== Eif4g3 Eukaryotic translation initiation factor 4 gamma 3 in Mus musculus [Q80XI3] (entries 1 to 167 of 334) ==

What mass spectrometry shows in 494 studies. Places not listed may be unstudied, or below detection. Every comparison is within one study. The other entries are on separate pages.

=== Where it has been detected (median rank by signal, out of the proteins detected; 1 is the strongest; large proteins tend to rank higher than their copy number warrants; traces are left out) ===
MH22a cells; no. 300 of 6300 (1 study)
thalamus; no. 390 of 8800 (1 study)
embryo head; no. 360 of 7400 (1 study)
cortical neurons (Mus musculus with West Nile virus); no. 440 of 4800 (1 study)
mammary tumor cells; no. 400 of 2700 (1 study)
hippocampal CA pyramidal cell layer; no. 500 of 3800 (1 study)
prefrontal cortex; no. 640 of 5600 (4 studies, 510 to 1100)
cortical astrocytes; no. 690 of 6500 (1 study)
diaphragm; no. 680 of 6100 (1 study)
primary neurons; no. 860 of 9200 (1 study)
round spermatids; no. 750 of 6100 (2 studies, 440 to 1000)
testis; no. 710 of 5500 (8 studies, middle half 430 to 1100)
activated CD4+ T cells; no. 670 of 4600 (2 studies, 670 to 680)
NSC-34 cells; no. 800 of 6300 (1 study)
cortical cultures; no. 680 of 4200 (1 study)
cardiac outflow tract; no. 890 of 6200 (1 study)
cortical cultures (Mus musculus with Human alphaherpesvirus 1); no. 720 of 4100 (1 study)
γδT17 cells; no. 950 of 6100 (1 study)
midbrain; no. 870 of 5100 (1 study)
anterior presomitic mesoderm; no. 1100 of 7500 (1 study)
cortical GFP-negative cells; no. 850 of 4700 (1 study)
dentate gyrus granule cell layer; no. 780 of 3700 (1 study)
somites; no. 1100 of 7500 (1 study)
hippocampal neurons; no. 1100 of 7300 (2 studies, 810 to 1400)
glomeruli; no. 1300 of 9700 (1 study)
forebrain; no. 1100 of 7600 (1 study)
LLC cells; no. 990 of 5500 (1 study)
Th17 cells; no. 1000 of 6000 (1 study)
reticulocytes; no. 620 of 2000 (1 study)
spermatocytes; no. 1200 of 7000 (1 study)
activated T cells; no. 680 of 2300 (1 study)
spinal cord macrophages; no. 1400 of 8400 (1 study)
forebrain excitatory neurons; no. 1000 of 4700 (1 study)
cortical neurons; no. 1100 of 5200 (8 studies, middle half 660 to 1500)
N9 microglia; no. 1200 of 6300 (1 study)
lung fibroblasts; no. 1300 of 7100 (1 study)
posterior presomitic mesoderm; no. 1300 of 7400 (1 study)
frontal cortex; no. 1200 of 5400 (2 studies, 620 to 1700)
lens fiber cells; no. 770 of 2300 (1 study)
B16-F10 cells; no. 1400 of 7400 (1 study)
MIN6 cells; no. 1600 of 8300 (1 study)
E0771 cells; no. 1400 of 6000 (1 study)
neural retina; no. 1500 of 6200 (2 studies, 1100 to 1900)
ML-1 cells; no. 1500 of 7000 (1 study)
lymph node T cells; no. 1600 of 7000 (1 study)
oocytes; no. 1100 of 3600 (4 studies, 1000 to 2200)
B16 cells; no. 1400 of 5600 (1 study)
astrocytes; no. 1600 of 6800 (2 studies, 1500 to 1600)
gastrocnemius muscle; no. 1200 of 4100 (3 studies, 990 to 2200)
cytotoxic T cells; no. 1500 of 6600 (5 studies, 1400 to 2800)
Th2 cells; no. 1600 of 7200 (2 studies, 1400 to 1800)
skin fibroblasts; no. 1400 of 5400 (1 study)
cortico-hippocampal neurons; no. 1200 of 3800 (1 study)
liver sinusoidal endothelial cells; no. 1600 of 6500 (1 study)
dorsal root ganglion; no. 1800 of 7900 (3 studies, 440 to 1900)
cortex; no. 1500 of 5400 (2 studies, 1300 to 1700)
B cells; no. 1700 of 6800 (2 studies, 940 to 2400)
naive CD4+ T cells; no. 1300 of 4200 (2 studies, 1100 to 1500)
bEnd.3 cells; no. 1500 of 5300 (2 studies, 1000 to 2000)
pancreas; no. 1700 of 7000 (3 studies, 390 to 3500)
mast cells; no. 1700 of 6600 (1 study)
Hepa 1-6 cells; no. 1800 of 7800 (1 study)
neocortex; no. 1500 of 5100 (1 study)
kidney glomerulus; no. 2000 of 8800 (1 study)
MutuDC cells; no. 1700 of 6400 (1 study)
IMG microglial cells; no. 1900 of 8100 (1 study)
T cells; no. 1700 of 6100 (3 studies, 870 to 2200)
tendon; no. 1000 of 2300 (1 study)
spinal cord neural stem cells; no. 1600 of 5400 (1 study)
podocytes; no. 1600 of 5500 (2 studies, 1000 to 2200)
activated B cells; no. 2000 of 7800 (2 studies, 1700 to 2200)
mini-oocytes; no. 1700 of 6000 (1 study)
cultured hippocampal neurons; no. 1500 of 4400 (1 study)
spleen B cells; no. 1700 of 5900 (2 studies, 1300 to 2100)
blood progenitor cells; no. 2100 of 8300 (1 study)
corpus callosum; no. 1600 of 5100 (2 studies, 1500 to 1800)
Neuro-2a cells; no. 1700 of 5200 (4 studies, 1300 to 4600)
spleen; no. 1900 of 7000 (10 studies, middle half 1600 to 3100)
hippocampus; no. 1600 of 4700 (32 studies, middle half 1300 to 2100)
tenocytes; no. 1900 of 6200 (1 study)
nucleus accumbens; no. 1800 of 5400 (1 study)
head; no. 1800 of 5800 (1 study)
C2C12 cells; no. 1900 of 6100 (2 studies, 860 to 2900)
embryonic cerebral cortex; no. 1900 of 6200 (2 studies, 1600 to 2200)
cardiac endothelial cells; no. 1100 of 2100 (1 study)
fibroblasts; no. 2200 of 7900 (1 study)
brain; no. 1700 of 5100 (39 studies, middle half 930 to 2000)
bone marrow; no. 2100 of 7600 (2 studies, 2000 to 2200)
activated splenocytes; no. 1700 of 5000 (1 study)
pancreatic islets; no. 2100 of 7200 (4 studies, 1300 to 2600)
natural killer cells; no. 1700 of 4600 (1 study)
hepatocytes; no. 1800 of 5300 (4 studies, 1100 to 2600)
retina; no. 1600 of 3800 (14 studies, middle half 1200 to 1800)
colon; no. 2200 of 7500 (5 studies, 790 to 3700)
cerebral cortex; no. 1800 of 5000 (13 studies, middle half 1200 to 2000)
lung tumor; no. 1800 of 5000 (2 studies, 1000 to 2700)
blood myeloid cells; no. 2000 of 6000 (1 study)
AML cells; no. 2000 of 5600 (1 study)
cerebellum; no. 2000 of 5700 (8 studies, middle half 1900 to 2200)
pericytes; no. 1900 of 5000 (1 study)
neural progenitor cells; no. 1800 of 4600 (2 studies, 1300 to 2300)
brain endothelial cells; no. 2200 of 6400 (2 studies, 1400 to 2900)
CD8+ T cells; no. 2200 of 6700 (11 studies, middle half 2000 to 2800)
ventral tegmental area; no. 1600 of 3200 (1 study)
tibialis anterior muscle; no. 1200 of 1900 (1 study)
RAW264.7 cells; no. 1900 of 4900 (3 studies, 1900 to 2100)
full-grown oocytes; no. 1700 of 3800 (2 studies, 1500 to 1900)
medial prefrontal cortex; no. 1400 of 2400 (1 study)
brainstem; no. 2000 of 5000 (2 studies, 1900 to 2100)
colon (Mus musculus with Citrobacter rodentium); no. 2000 of 4700 (1 study)
dentate gyrus; no. 1800 of 3800 (2 studies, 1600 to 1900)
RAW264.7 cells (Mus musculus with Streptococcus suis); no. 1500 of 2800 (1 study)
C2C12 myotubes; no. 1800 of 3800 (3 studies, 1600 to 2300)
spinal cord stem cell cultures; no. 2000 of 4900 (1 study)
small intestine; no. 2100 of 5200 (1 study)
skeletal muscle; no. 1800 of 3800 (7 studies, 860 to 2900)
granulosa cells; no. 1600 of 3200 (1 study)
peritoneal exudate cells; no. 2000 of 4700 (1 study)
J774A.1 cells; no. 2300 of 5900 (1 study)
visceral adipose tissue; no. 2800 of 8700 (1 study)
heart left ventricle; no. 2100 of 5100 (1 study)
liver endothelial cells; no. 1900 of 4100 (1 study)
bone marrow-derived macrophages; no. 2400 of 6200 (7 studies, 700 to 4200)
striatum; no. 2300 of 5700 (7 studies, 380 to 3000)
mesangial cells; no. 1800 of 3500 (1 study)
inhibitory forebrain neurons; no. 1900 of 3800 (1 study)
kidney tubules; no. 2400 of 6100 (2 studies, 2200 to 2600)
quadriceps muscle; no. 2000 of 4200 (2 studies, 1700 to 2200)
heart; no. 2100 of 4900 (9 studies, middle half 2100 to 2600)
embryo; no. 2200 of 5400 (2 studies, 2000 to 2500)
colon epithelial cells; no. 2300 of 5800 (4 studies, 1300 to 3200)
muscle stem cells; no. 2400 of 5900 (2 studies, 2000 to 2800)
Hoxb8-derived macrophages; no. 2000 of 4300 (1 study)
large intestine; no. 2700 of 7300 (1 study)
liver; no. 2400 of 5600 (53 studies, middle half 1800 to 3000)
glomerulus; no. 2300 of 5100 (4 studies, 2000 to 2700)
aorta; no. 2200 of 4800 (1 study)
iKras PDAC cells; no. 2300 of 5100 (1 study)
kidney abscess (Mus musculus with Staphylococcus aureus); no. 1500 of 2100 (1 study)
Ba/F3 cells; no. 2400 of 5300 (2 studies, 1700 to 3000)
kidney; no. 2500 of 5700 (19 studies, middle half 1800 to 2700)
embryonic fibroblasts; no. 2600 of 6400 (17 studies, middle half 1500 to 3300)
glomerular endothelial cells; no. 2100 of 4000 (1 study)
subcutaneous adipose tissue; no. 3100 of 8700 (1 study)
reprogrammed hepatocytes; no. 2000 of 3800 (1 study)
ovary; no. 2700 of 6900 (2 studies, 1800 to 3600)
lung; no. 2700 of 6300 (13 studies, middle half 2500 to 3100)
induced regulatory T cells; no. 2100 of 3800 (1 study)
spermatogonia; no. 2600 of 5900 (2 studies, 2400 to 2800)
bone marrow inflammatory monocytes; no. 2800 of 6700 (1 study)
gonadal adipose tissue; no. 2700 of 6400 (1 study)
olfactory bulb; no. 2100 of 3600 (3 studies, 1900 to 2200)
nucleus pulposus; no. 2200 of 4300 (1 study)
bone marrow pro/pre-B cells; no. 2200 of 4200 (1 study)
hematopoietic progenitor cells; no. 2800 of 6600 (1 study)
preosteoclasts; no. 2600 of 5600 (1 study)
lung neutrophils; no. 2200 of 4000 (2 studies, 2000 to 2400)
spinal cord; no. 2000 of 3400 (4 studies, 1700 to 2300)
peritoneal macrophages; no. 2900 of 6800 (1 study)
muscle; no. 2100 of 3500 (2 studies, 1800 to 2400)
microglia; no. 2800 of 6300 (7 studies, 1300 to 3200)
primary hepatocytes; no. 2500 of 4900 (2 studies, 2400 to 2600)
paw skin; no. 2900 of 6900 (2 studies, 2200 to 3700)
neural stem cells; no. 2300 of 4000 (3 studies, 1600 to 2400)
bone marrow neutrophils; no. 2300 of 4000 (3 studies, 1600 to 2600)
calvarial osteoblasts; no. 2500 of 4800 (1 study)
leukemia stem cells; no. 2800 of 6100 (2 studies, 1600 to 4000)